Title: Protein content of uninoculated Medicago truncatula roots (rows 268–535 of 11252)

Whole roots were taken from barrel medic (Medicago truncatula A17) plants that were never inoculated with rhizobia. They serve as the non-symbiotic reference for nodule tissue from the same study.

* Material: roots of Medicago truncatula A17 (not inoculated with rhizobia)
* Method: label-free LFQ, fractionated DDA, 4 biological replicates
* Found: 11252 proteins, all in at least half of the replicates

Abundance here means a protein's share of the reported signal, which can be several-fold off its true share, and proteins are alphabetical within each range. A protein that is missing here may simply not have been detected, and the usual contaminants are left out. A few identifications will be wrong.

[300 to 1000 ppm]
* 11405457 (Putative oligopeptidase A)
* 11406150 (General regulatory factor 2)
* 11406297 (60S ribosomal L4-like protein)
* 11406450 (Fasciclin-like arabinogalactan protein)
* 11407392 (60S ribosomal protein L27a-3)
* 11408216 (Cofilin/actin-depolymerizing factor-like protein)
* 11409080 (Glutathione S-transferase, amino-terminal domain protein)
* 11409927 (Glutathione S-transferase, amino-terminal domain protein)
* 11410244 (Importin subunit alpha)
* 11410247 (Disease-resistance response protein)
* 11410310 (NADH-ubiquinone oxidoreductase 75 kDa subunit)
* 11410517 (Putative major facilitator, sugar transporter, major facilitator superfamily)
* 11410760 (Farnesyl pyrophosphate synthase 2)
* 11411133 (Matrix metalloproteinase)
* 11411545 (RAB GTPase-like protein A1D)
* 11411763 (Copper chaperone)
* 11411777 (Thioredoxin)
* 11411832 (Pathogenesis-related protein bet V I family protein)
* 11412225 (Ribosomal protein)
* 11412365 (Peroxidase)
* 11412433 (60S ribosomal L35-like protein)
* 11412472 (Putative ribosomal protein L22e)
* 11412498 (Alpha-L-arabinofuranosidase/beta-D-xylosidase)
* 11412877 (Processing peptidase)
* 11412950 (Protein disulfide isomerase-like protein)
* 11413023 (Putative T-complex protein 1, theta subunit)
* 11413931 (Coatomer subunit gamma)
* 11413997 (Fasciclin domain protein)
* 11414263 (Papain family cysteine protease)
* 11414537 (Elongation factor 1-alpha)
* 11414757 (Protein disulfide-isomerase)
* 11414886 (Cytochrome c oxidase subunit 5C)
* 11415199 (Receptor-like kinase plant)
* 11415271 (UDP-glucose 6-dehydrogenase)
* 11415720 (26S proteasome non-ATPase regulatory subunit-like protein)
* 11415840 (Serine hydroxymethyltransferase)
* 11416327 (Caffeic acid O-methyltransferase)
* 11416624 (Pyruvate dehydrogenase E1 component subunit alpha)
* 11417478 (RAB GTPase-like protein A1D)
* 11417779 (GroEL-like chaperone, ATPase)
* 11419025 (Transmembrane protein, putative)
* 11419138 (Argininosuccinate synthase)
* 11419773 (2-oxoacid dehydrogenase acyltransferase family protein)
* 11420052 (Disease-resistance response protein)
* 11420442 (Dehydrin)
* 11420882 (14-3-3-like protein B)
* 11421611 (Putative monodehydroascorbate reductase (NADH))
* 11421675 (Caffeic acid O-methyltransferase)
* 11421966 (Phosphoglycerate kinase)
* 11422541 (Cytochrome c1, heme protein)
* 11422693 (Tubulin beta chain)
* 11423674 (60S ribosomal L6-like protein)
* 11424505 (DEAD-box ATP-dependent RNA helicase-like protein)
* 11425110 (Tubulin beta chain)
* 11425116 (Putative small GTPase superfamily, P-loop containing nucleoside triphosphate hydrolase)
* 11425184 (Putative villin headpiece, villin/Gelsolin, ADF-H/Gelsolin-like domain-containing protein)
* 11425223 (S-(hydroxymethyl)glutathione dehydrogenase)
* 11426304 (Glutathione S-transferase)
* 11426343 (Lipid transfer protein)
* 11426347 (Monocopper oxidase SKS1-like protein)
* 11426372 (Argininosuccinate synthase)
* 11426380 (26S proteasome non-ATPase regulatory subunit 6)
* 11426408 (Seryl-tRNA synthetase/serine-tRNA ligase)
* 11426758 (60S ribosomal protein L18a)
* 11427061 (Putative xanthoxin dehydrogenase)
* 11427109 (Glutathione peroxidase)
* 11427248 (Peroxidase)
* 11427296 (Aspartate-tRNA ligase)
* 11428376 (Fumarate hydratase)
* 11429584 (Putative ribosomal protein L22e)
* 11429815 (Histone H2A)
* 11430287 (Putative S-phase kinase-associated protein)
* 11431125 (Processing peptidase)
* 11431752 (Epoxide hydrolase)
* 11431978 (U3 small nucleolar RNA-associated protein)
* 11432340 (Putative Longin-like domain-containing protein)
* 11432418 (Phosphoglycerate mutase family protein)
* 11432446 (Ubiquitin-fold modifier 1)
* 11432729 (Aldo/keto reductase family oxidoreductase)
* 11433612 (Peroxidase)
* 11433711 (Glutelin type-B-like protein)
* 11433783 (Putative chaperonin Cpn60/TCP-1 family, groEL-like apical domain, groEL-like equatorial)
* 11433850 (70 kDa heat shock protein)
* 11434089 (Ribonuclease)
* 11434137 (Isocitrate dehydrogenase)
* 11434756 (PRA1 family protein)
* 11434951 (ADP-ribosylation factor-like protein A1D)
* 11435006 (Auxin-induced in root cultures protein, putative)
* 11435356 (Dihydroflavonol 4-reductase-like protein)
* 11435682 (Glyoxysomal fatty acid beta-oxidation MFP-A protein)
* 11435762 (2Fe-2S ferredoxin-like protein)
* 11436291 (Calnexin 2)
* 11436934 (60S ribosomal L8-like protein)
* 11437926 (Probable 6-phosphogluconolactonase)
* 11438262 (26S proteasome regulatory particle non-ATPase subunit 12)
* 11439310 (Pyruvate decarboxylase)
* 11440569 (V-type proton ATPase subunit a)
* 11440741 (Chalcone-flavonone isomerase family protein)
* 11440744 (Formate-tetrahydrofolate ligase)
* 11440830 (40S ribosomal protein S14)
* 11441090 (Cysteine synthase)
* 11441953 (40S ribosomal protein S20-2)
* 11442071 (30S ribosomal protein S9P)
* 11442193 (Cobalamin-independent methionine synthase)
* 11442243 (Copper transporter)
* 11442516 (Tubulin beta chain)
* 11443166 (Phosphoserine aminotransferase)
* 11443257 (Beta-adaptin-like protein)
* 11443580 (Nascent polypeptide-associated complex subunit beta)
* 11443832 (Aldo/keto reductase)
* 11444017 (Alanine aminotransferase)
* 11444192 (Peroxidase)
* 11444334 (60S ribosomal protein L27)
* 11444739 (12-oxophytodienoate reductase-like protein)
* 11445549 (TMPIT-like protein)
* 11445857 (Fasciclin domain protein)
* 11446055 (26S proteasome regulatory particle triple-A ATPase protein)
* 11446167 (Glycosyltransferase)
* 11446204 (Glutathione S-transferase-like protein)
* 11446564 (Putative PH domain-containing protein)
* 11446939 (Caffeoyl-CoA 3-O-methyltransferase)
* 25481767 (Universal stress family protein)
* 25482865 (Methylenetetrahydrofolate reductase)
* 25483830 (1-phosphatidylinositol phosphodiesterase-like protein)
* 25483860 (60S acidic ribosomal protein)
* 25483983 (ATPase, AAA-type, CDC48 protein)
* 25484336 (Linker histone H1 and h5 family protein)
* 25484848 (Coatomer subunit alpha)
* 25484890 (40S ribosomal protein S20-2)
* 25484933 (Putative small GTPase superfamily, P-loop containing nucleoside triphosphate hydrolase)
* 25485076 (Carboxy-terminal region remorin)
* 25485453 (Fructose-bisphosphate aldolase)
* 25485524 (Serine/threonine protein phosphatase 2A regulatory subunit A)
* 25485703 (Putative small monomeric GTPase)
* 25486106 (Aluminum induced protein with YGL and LRDR motif protein)
* 25487737 (60S ribosomal protein L10-2)
* 25488053 (CAP, cysteine-rich secretory protein, antigen 5)
* 25489010 (Small ubiquitin-related modifier)
* 25489243 (Dehydroascorbate reductase)
* 25489786 (Cytochrome b5-like heme/steroid-binding domain protein)
* 25489885 (Patellin-3 protein)
* 25490085 (GroES chaperonin)
* 25490199 (Allergenic isoflavone reductase-like protein Bet protein)
* 25490285 (Multi-copper oxidase-like protein)
* 25490591 (Glutathione S-transferase)
* 25490877 (Peptidyl-prolyl cis-trans isomerase)
* 25490988 (N-acetyltransferase B complex (NatB) non catalytic subunit)
* 25491158 (Putative inorganic diphosphatase)
* 25491248 (Coatomer subunit beta)
* 25491385 (Coatomer subunit beta)
* 25491393 (Heat shock 70 kDa protein)
* 25491440 (Dirigent protein)
* 25491534 (Glutathione S-transferase, amino-terminal domain protein)
* 25491536 (Adenine nucleotide alpha hydrolase superfamily protein)
* 25492419 (RuBisCO large subunit-binding protein)
* 25492495 (Heat shock cognate 70 kDa protein)
* 25492671 (PfkB family carbohydrate kinase)
* 25492834 (Delta(24)-sterol reductase-like protein)
* 25493128 (40S ribosomal protein S6)
* 25493196 (Epoxide hydrolase)
* 25493426 (6,7-dimethyl-8-ribityllumazine synthase)
* 25493461 (Caffeoyl-CoA 3-O-methyltransferase)
* 25494013 (Endo-1,3-1,4-beta-D-glucanase-like protein)
* 25494015 (Endo-1,3-1,4-beta-D-glucanase-like protein)
* 25494273 (F0F1 ATP synthase subunit gamma)
* 25495273 (Putative Band 7 domain-containing protein)
* 25496189 (Glycosyltransferase)
* 25497747 (60S ribosomal protein L7a)
* 25497805 (Nodulin-like/MFS transporter)
* 25498414 (60S ribosomal protein L13a-4)
* 25499089 (Elongation factor Tu)
* 25499653 (Putative small GTPase superfamily, ARF/SAR type, P-loop containing nucleoside triphosphate hydrolase)
* 25500066 (Plastocyanin-like domain protein)
* 25500973 (Glycosyltransferase)
* 25501353 (Protein disulfide isomerase (PDI)-like protein)
* 25501849 (60S acidic ribosomal protein)
* 25502143 (6-phosphogluconate dehydrogenase, decarboxylating)
* 25502230 (Heat shock 70 kDa protein)
* 25502238 (Heat shock cognate 70 kDa-like protein)
* A0A072TSD1 (Pectin acetylesterase)
* A0A072TV74 (40S ribosomal protein S2-4)
* A0A072TVM3 (Putative T-complex protein 1, zeta subunit)
* A0A072U125 (LRR receptor-like kinase, putative)
* A0A072U5J4 (Monodehydroascorbate reductase)
* A0A072U9H4 (Chlorophyll a-b binding protein, chloroplastic)
* A0A072UAF1 (Putative SGS domain, HSP20-like chaperone, acetyltransferase A, auxiliary subunit)
* A0A072UGE1 (Ubiquitin-conjugating enzyme E2)
* A0A072ULI6 (Putative UDP-glucuronate decarboxylase)
* A0A072UQB0 (Ozone-responsive stress-like protein)
* A0A072UZJ4 (Purple acid phosphatase)
* A0A072V3A8 (Catalase)
* A0A072VB00 (Ubiquitin-conjugating enzyme)
* A0A072VBW0 (General regulatory factor 2)
* A0A072VKU9 (Putative proteasome endopeptidase complex)
* A0A072VLZ2 (GDP-D-mannose-3,5-epimerase)
* A0A072VNK7 (Glutathione S-transferase, amino-terminal domain protein)
* A0A072VQC0 (Putative small GTPase superfamily, P-loop containing nucleoside triphosphate hydrolase)
* B7FKJ5 (Porin/voltage-dependent anion-selective channel protein)
* B7FLC5 (26S proteasome regulatory subunit N5)
* B7FN18 (Adenylate kinase)
* B7FNB3 (Putative aminoacyltransferase, E1 ubiquitin-activating enzyme)
* CAD2 (Cinnamoyl-CoA reductase CAD2)
* cope1 (Coatomer subunit epsilon)
* G7I4F8 (Putative succinate dehydrogenase (Quinone))
* G7I9M9 (ATP synthase subunit d, mitochondrial)
* G7IKW8 (Putative stress up-regulated Nod 19)
* G7IM41 (Phloem filament protein PP1)
* G7IPS8 (T-complex protein 1 subunit gamma)
* G7IT44 (ATP-citrate synthase alpha chain protein)
* G7IV48 (26S protease regulatory subunit 6B)
* G7IVB7 (50S ribosomal protein L5P)
* G7IW34 (NADPH:quinone oxidoreductase-like protein)
* G7J2R7 (Calnexin)
* G7J8C0 (Aminopeptidase)
* G7JAR7 (Serine hydroxymethyltransferase)
* G7JC06 (60S ribosomal protein L17A)
* G7JEN5 (Plastid transketolase)
* G7JJ97 (Aminomethyltransferase)
* G7JTE4 (Aldo/keto reductase family oxidoreductase)
* G7JTN9 (60S ribosomal protein L23a-2)
* G7JTX4 (26S proteasome non-ATPase regulatory subunit 2 homolog)
* G7JYQ8 (Aconitate hydratase)
* G7K076 (ATP-citrate synthase alpha chain protein)
* G7K1F1 (Putative spermidine synthase)
* G7K259 (Clathrin heavy chain)
* G7K283 (Ferritin)
* G7KAF6 (Phospho-2-dehydro-3-deoxyheptonate aldolase)
* G7KAK9 (Long-chain fatty acyl CoA ligase)
* G7KPN3 (Glutamate dehydrogenase)
* G7L1V2 (Aldo/keto reductase family oxidoreductase)
* G7L1V8 (Aldo/keto reductase family oxidoreductase)
* G7L794 (Fasciclin domain protein)
* G7L900 (3-hydroxyisobutyryl-CoA hydrolase-like protein)
* G7L9H3 (NAD-dependent isocitrate dehydrogenase)
* G7L9S9 (Cytoplasmic phosphoglucomutase)
* G7LIP6 (Dicarboxylate carrier protein)
* G8A1U2 (LysM domain GPI-anchored protein)
* hpl2 (9/13 hydroperoxide lyase)
* I3S2M3 (GTP-binding nuclear protein)
* I3SV05 (Plectin/S10 domain protein)
* MTR_0288s0040 (Alpha-1,4 glucan phosphorylase)
* MTR_1g492710 (Vps51/Vps67 protein)
* MTR_2g078240 (Calcium-binding EF-hand protein)
* MTR_3g008250 (Prohibitin)
* MTR_3g045190 (Late embryogenesis abundant protein)
* MTR_3g118390 (Chitinase (Class I) / Hevein)
* MTR_3g437740 (Nudix hydrolase-like protein)
* MTR_4g011600 (Putative molybdate transporter 1/2)
* MTR_4g083330 (Pyruvate kinase)
* MTR_4g083490 (Putative Longin-like domain-containing protein)
* MTR_4g132270 (Lactoylglutathione lyase-like protein)
* MTR_5g010025 (40S ribosomal S10-like protein)
* MTR_5g029640 (RNA recognition motif)
* MTR_5g072480 (Ubiquitin-activating enzyme E1 1)
* MTR_6g053730 (60S ribosomal protein L36)
* MTR_6g091630 (60S ribosomal protein L31B)
* MTR_7g069500 (Pyruvate decarboxylase)
* MTR_7g095750 (Peptidyl-prolyl cis-trans isomerase)
* MTR_7g103070 (Putative small monomeric GTPase)
* MTR_7g113880 (Glutathione synthetase)
* MTR_8g036880 (ADP/ATP carrier protein)
* MTR_8g064590 (Nucleic acid-binding, OB-fold-like protein)
* MTR_8g070490 (RNA recognition motif (RRM) containing protein)
* MTR_8g078370 (V-type proton ATPase subunit H)
* MTR_8g099450 (Nucleoside diphosphate kinase)
* PFP-ALPHA (Pyrophosphate--fructose 6-phosphate 1-phosphotransferase subunit alpha)
* RIP1 (Peroxidase RIP1)
* VP1 (Pyrophosphate-energized vacuolar membrane proton pump)